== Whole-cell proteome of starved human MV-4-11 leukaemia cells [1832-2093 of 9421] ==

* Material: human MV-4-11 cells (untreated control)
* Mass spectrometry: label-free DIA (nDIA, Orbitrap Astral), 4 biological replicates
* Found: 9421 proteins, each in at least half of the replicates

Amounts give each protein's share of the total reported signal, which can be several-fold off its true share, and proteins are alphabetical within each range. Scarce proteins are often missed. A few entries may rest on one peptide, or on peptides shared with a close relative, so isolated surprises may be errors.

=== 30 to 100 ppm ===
* ABR Active breakpoint cluster region-related protein
* ACAA1 3-ketoacyl-CoA thiolase, peroxisomal
* ACBD3 Golgi resident protein GCP60
* ACOX1 Peroxisomal acyl-coenzyme A oxidase 1
* ADGRE5 Adhesion G protein-coupled receptor E5
* ADPGK ADP-dependent glucokinase
* ALDH6A1 Methylmalonate-semialdehyde/malonate-semialdehyde dehydrogenase [acylating], mitochondrial
* ALG5 Dolichyl-phosphate beta-glucosyltransferase
* ANXA7 Annexin A7
* AP1S2 AP-1 complex subunit sigma-2
* AQR RNA helicase aquarius
* ARF5 ADP-ribosylation factor 5
* ARFGAP2 ADP-ribosylation factor GTPase-activating protein 2
* ARFIP1 Arfaptin-1
* ARL3 ADP-ribosylation factor-like protein 3
* ASAH1 Acid ceramidase
* ATAD1 Outer mitochondrial transmembrane helix translocase
* ATAD3B ATPase family AAA domain-containing protein 3B
* ATG7 Ubiquitin-like modifier-activating enzyme ATG7
* ATP6V1H V-type proton ATPase subunit H
* AURKC Aurora kinase C
* BACC1 BPTF-associated chromatin complex component 1
* BCAS2 Pre-mRNA-splicing factor SPF27
* BCAT2 Branched-chain-amino-acid aminotransferase, mitochondrial
* BCS1L Mitochondrial chaperone BCS1
* BTK Tyrosine-protein kinase BTK
* CAMK2D Calcium/calmodulin-dependent protein kinase type II subunit delta
* CASP1 Caspase-1
* CBFB Core-binding factor subunit beta
* CCDC22 Coiled-coil domain-containing protein 22
* CD2BP2 CD2 antigen cytoplasmic tail-binding protein 2
* CD47 Leukocyte surface antigen CD47
* CDC73 Parafibromin
* CEBPZ CCAAT/enhancer-binding protein zeta
* CHMP4A Charged multivesicular body protein 4a
* CHMP5 Charged multivesicular body protein 5
* CKM Creatine kinase M-type
* CLPB Mitochondrial disaggregase
* CLUH Clustered mitochondria protein homolog
* CMC1 COX assembly mitochondrial protein homolog
* CNPY3 Protein canopy homolog 3
* COASY Bifunctional coenzyme A synthase
* COIL Coilin
* CRYZ Quinone oxidoreductase
* CSTF3 Cleavage stimulation factor subunit 3
* CTBP1 C-terminal-binding protein 1
* CTPS2 CTP synthase 2
* CYP11B2 Cytochrome P450 11B2, mitochondrial
* DCAF13 DDB1- and CUL4-associated factor 13
* DECR2 Peroxisomal 2,4-dienoyl-CoA reductase [(3E)-enoyl-CoA-producing]
* DENND10P1 Putative DENN domain-containing protein 10 B
* DHPS Deoxyhypusine synthase
* DIMT1 Dimethyladenosine transferase
* DPP9 Dipeptidyl peptidase 9
* DPYSL3 Dihydropyrimidinase-related protein 3
* DYNC1LI2 Cytoplasmic dynein 1 light intermediate chain 2
* ECPAS Proteasome adapter and scaffold protein ECM29
* ELP1 Elongator complex protein 1
* EMC3 ER membrane protein complex subunit 3
* ENOPH1 Enolase-phosphatase E1
* EPS15 Epidermal growth factor receptor substrate 15
* ERMP1 Endoplasmic reticulum metallopeptidase 1
* EXOSC4 Exosome complex component RRP41
* EXOSC8 Exosome complex component RRP43
* EXOSC9 Exosome complex component RRP45
* FAF2 FAS-associated factor 2
* FAM111B Serine protease FAM111B
* FAM98A Protein FAM98A
* FDFT1 Squalene synthase
* FKBP8 Peptidyl-prolyl cis-trans isomerase FKBP8
* FRG1 Protein FRG1
* FUBP3 Far upstream element-binding protein 3
* FXN Frataxin, mitochondrial
* GAA Lysosomal alpha-glucosidase
* GAPVD1 GTPase-activating protein and VPS9 domain-containing protein 1
* GCDH Glutaryl-CoA dehydrogenase, mitochondrial
* GCLM Glutamate--cysteine ligase regulatory subunit
* GDI1 Rab GDP dissociation inhibitor alpha
* GET4 Golgi to ER traffic protein 4 homolog
* GFPT1 Glutamine--fructose-6-phosphate aminotransferase [isomerizing] 1
* GGA2 ADP-ribosylation factor-binding protein GGA2
* GLB1 Beta-galactosidase
* GLG1 Golgi apparatus protein 1
* GM2A Ganglioside GM2 activator
* GMFG Glia maturation factor gamma
* GNPDA1 Glucosamine-6-phosphate deaminase 1
* GPN1 GPN-loop GTPase 1
* GTF2B Transcription initiation factor IIB
* GTF2IRD2B General transcription factor II-I repeat domain-containing protein 2B
* HMGCL Hydroxymethylglutaryl-CoA lyase, mitochondrial
* HMGCS1 Hydroxymethylglutaryl-CoA synthase, cytoplasmic
* HMOX2 Heme oxygenase 2
* HNRNPH2 Heterogeneous nuclear ribonucleoprotein H2
* HNRNPLL Heterogeneous nuclear ribonucleoprotein L-like
* HSPA4L Heat shock 70 kDa protein 4L
* IFT25 Intraflagellar transport protein 25 homolog
* IGF2BP1 Insulin-like growth factor 2 mRNA-binding protein 1
* IGF2R Cation-independent mannose-6-phosphate receptor
* ILKAP Integrin-linked kinase-associated serine/threonine phosphatase 2C
* ILVBL 2-hydroxyacyl-CoA lyase 2
* IMP3 U3 small nucleolar ribonucleoprotein protein IMP3
* IMP4 U3 small nucleolar ribonucleoprotein protein IMP4
* IMPDH1 Inosine-5'-monophosphate dehydrogenase 1
* ISOC2 Isochorismatase domain-containing protein 2
* IST1 IST1 homolog
* ITGB1 Integrin beta-1
* KLC1 Kinesin light chain 1
* KPNA3 Importin subunit alpha-4
* LARP4B La-related protein 4B
* LILRB4 Leukocyte immunoglobulin-like receptor subfamily B member 4
* LRRFIP1 Leucine-rich repeat flightless-interacting protein 1
* LSM1 U6 snRNA-associated Sm-like protein LSm1
* LSM14A Protein LSM14 homolog A
* LUC7L3 Luc7-like protein 3
* MAGOH Protein mago nashi homolog
* MAIP1 m-AAA protease-interacting protein 1, mitochondrial
* MANF Mesencephalic astrocyte-derived neurotrophic factor
* MAP2K1 Dual specificity mitogen-activated protein kinase kinase 1
* MAP2K2 Dual specificity mitogen-activated protein kinase kinase 2
* MCMBP Mini-chromosome maintenance complex-binding protein
* MKKS Alternative protein MKKS
* MRE11 Double-strand break repair protein MRE11
* MRPL15 Large ribosomal subunit protein uL15m
* MRPL34 Large ribosomal subunit protein bL34m
* MRPL39 Large ribosomal subunit protein mL39
* MRPL4 Large ribosomal subunit protein uL4m
* MRPL40 Large ribosomal subunit protein mL40
* MRPL41 Large ribosomal subunit protein mL41
* MRPL47 Large ribosomal subunit protein uL29m
* MRPL50 Large ribosomal subunit protein mL50
* MRPS31 Small ribosomal subunit protein mS31
* MSI2 RNA-binding protein Musashi homolog 2
* MT-ATP6 ATP synthase F(0) complex subunit a
* NAA10 N-alpha-acetyltransferase 10
* NAPG Gamma-soluble NSF attachment protein
* NCAPD2 Condensin complex subunit 1
* NCAPG Condensin complex subunit 3
* NCAPH Condensin complex subunit 2
* NCF1 Neutrophil cytosol factor 1
* NCK1 SH2/SH3 adapter protein NCK1
* NDRG3 Protein NDRG3
* NDUFAF3 NADH dehydrogenase [ubiquinone] 1 alpha subcomplex assembly factor 3
* NDUFB3 NADH dehydrogenase [ubiquinone] 1 beta subcomplex subunit 3
* NDUFB5 NADH dehydrogenase [ubiquinone] 1 beta subcomplex subunit 5, mitochondrial
* NDUFS6 NADH dehydrogenase [ubiquinone] iron-sulfur protein 6, mitochondrial
* NEMF Ribosome quality control complex subunit NEMF
* NIFK MKI67 FHA domain-interacting nucleolar phosphoprotein
* NIPSNAP2 Protein NipSnap homolog 2
* NOB1 RNA-binding protein NOB1
* NOC4L Nucleolar complex protein 4 homolog
* NOSIP Nitric oxide synthase-interacting protein
* NRAS GTPase NRas
* NSA2 Ribosome biogenesis protein NSA2 homolog
* NUDCD2 NudC domain-containing protein 2
* NUDT3 Diphosphoinositol polyphosphate phosphohydrolase 1
* NUFIP2 FMR1-interacting protein NUFIP2
* NUP214 Nuclear pore complex protein Nup214
* NUP37 Nucleoporin Nup37
* NUP50 Nuclear pore complex protein Nup50
* NUP54 Nucleoporin p54
* NUP85 Nuclear pore complex protein Nup85
* NUP88 Nuclear pore complex protein Nup88
* OAS2 2'-5'-oligoadenylate synthase 2
* OGT UDP-N-acetylglucosamine--peptide N-acetylglucosaminyltransferase 110 kDa subunit
* OXA1L Mitochondrial inner membrane protein OXA1L
* PAF1 RNA polymerase II-associated factor 1 homolog
* PCK2 Phosphoenolpyruvate carboxykinase [GTP], mitochondrial
* PCM1 Pericentriolar material 1 protein
* PCYOX1 Prenylcysteine oxidase 1
* PDCD11 Protein RRP5 homolog
* PDCL3 Phosducin-like protein 3
* PDE6D Retinal rod rhodopsin-sensitive cGMP 3',5'-cyclic phosphodiesterase subunit delta
* PDLIM7 PDZ and LIM domain protein 7
* PDXP Chronophin
* PEF1 Peflin
* PFDN4 Prefoldin subunit 4
* PIH1D1 PIH1 domain-containing protein 1
* PITX2 Pituitary homeobox 2
* PLOD3 Multifunctional procollagen lysine hydroxylase and glycosyltransferase LH3
* PLPBP Pyridoxal phosphate homeostasis protein
* POLA1 DNA polymerase alpha catalytic subunit
* POLD2 DNA polymerase delta subunit 2
* POLE4 DNA polymerase epsilon subunit 4
* POLR2G DNA-directed RNA polymerase II subunit RPB7
* POLR2H DNA-directed RNA polymerases I, II, and III subunit RPABC3
* POLR2K DNA-directed RNA polymerases I, II, and III subunit RPABC4
* POP1 Ribonucleases P/MRP protein subunit POP1
* PPCS Phosphopantothenate--cysteine ligase
* PPP1R12A Protein phosphatase 1 regulatory subunit 12A
* PPP1R27 Protein phosphatase 1 regulatory subunit 27
* PPP4R3A Serine/threonine-protein phosphatase 4 regulatory subunit 3A
* PRKACB cAMP-dependent protein kinase catalytic subunit beta
* PRKCD Protein kinase C delta type
* PRPF3 U4/U6 small nuclear ribonucleoprotein Prp3
* PRPS1 Ribose-phosphate pyrophosphokinase 1
* PTGR1 Prostaglandin reductase 1
* PYCR2 Pyrroline-5-carboxylate reductase 2
* QTRT1 Queuine tRNA-ribosyltransferase catalytic subunit 1
* RAB8A Ras-related protein Rab-8A
* RAB8B Ras-related protein Rab-8B
* RAD21 Double-strand-break repair protein rad21 homolog
* RANBP2 E3 SUMO-protein ligase RanBP2
* RBM12 RNA-binding protein 12
* RBM42 RNA-binding protein 42
* REEP5 Receptor expression-enhancing protein 5
* RHOT2 Mitochondrial Rho GTPase 2
* RNASET2 Ribonuclease T2
* RP2 Protein XRP2
* RRP1 Ribosomal RNA processing protein 1 homolog A
* RUFY1 RUN and FYVE domain-containing protein 1
* SBDS Ribosome maturation protein SBDS
* SCAMP2 Secretory carrier-associated membrane protein 2
* SCFD1 Sec1 family domain-containing protein 1
* SDCBP Syntenin-1
* SEC23A Protein transport protein Sec23A
* SEC62 Translocation protein SEC62
* SELENOI Ethanolaminephosphotransferase 1
* SEPHS2 Selenide, water dikinase 2
* SLC25A22 Mitochondrial glutamate carrier 1
* SMAD9 Mothers against decapentaplegic homolog 9
* SMARCD2 SWI/SNF-related matrix-associated actin-dependent regulator of chromatin subfamily D member 2
* SNX17 Sorting nexin-17
* SPRYD4 SPRY domain-containing protein 4
* SRPRA Signal recognition particle receptor subunit alpha
* SRSF11 Serine/arginine-rich splicing factor 11
* STIM1 Stromal interaction molecule 1
* STK10 Serine/threonine-protein kinase 10
* STK26 Serine/threonine-protein kinase 26
* SUCLA2 Succinate--CoA ligase [ADP-forming] subunit beta, mitochondrial
* SUPT4H1 Transcription elongation factor SPT4
* SUPT5H Transcription elongation factor SPT5
* SYMPK Symplekin
* TFCP2 Alpha-globin transcription factor CP2
* TK1 Thymidine kinase, cytosolic
* TM9SF4 Transmembrane 9 superfamily member 4
* TOMM6 Mitochondrial import receptor subunit TOM6 homolog
* TRIP13 Pachytene checkpoint protein 2 homolog
* TRMT2A tRNA (uracil-5-)-methyltransferase homolog A
* TUBG1 Tubulin gamma-1 chain
* TXLNA Alpha-taxilin
* TXNRD2 Thioredoxin reductase 2, mitochondrial
* UBE2C Ubiquitin-conjugating enzyme E2 C
* UBE2D3 Ubiquitin-conjugating enzyme E2 D3
* UBQLN1 Ubiquilin-1
* UFM1 Ubiquitin-fold modifier 1
* UHRF1 E3 ubiquitin-protein ligase UHRF1
* UROD Uroporphyrinogen decarboxylase
* USP15 Ubiquitin carboxyl-terminal hydrolase 15
* UTP14A U3 small nucleolar RNA-associated protein 14 homolog A
* VAMP7 Vesicle-associated membrane protein 7
* VKORC1L1 Vitamin K epoxide reductase complex subunit 1-like protein 1
* WBP2 WW domain-binding protein 2
* WDR3 WD repeat-containing protein 3
* WDR36 WD repeat-containing protein 36
* WDR5 WD repeat-containing protein 5
* WDR82 WD repeat-containing protein 82
* XPO7 Exportin-7
* YIPF4 Protein YIPF4
* YKT6 Synaptobrevin homolog YKT6
* YTHDF2 YTH domain-containing family protein 2
* ZC3H15 Zinc finger CCCH domain-containing protein 15
* ZRANB2 Zinc finger Ran-binding domain-containing protein 2